# Tyrosine--tRNA ligase (yars2), Danio rerio

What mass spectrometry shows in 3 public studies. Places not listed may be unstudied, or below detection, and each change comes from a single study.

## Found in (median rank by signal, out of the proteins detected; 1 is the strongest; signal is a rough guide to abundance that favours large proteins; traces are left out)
* heart — no. 680 of 1200 (1 study)
* sperm — no. 2800 of 4700 (1 study)
* larval trunk — no. 4600 of 6800 (1 study)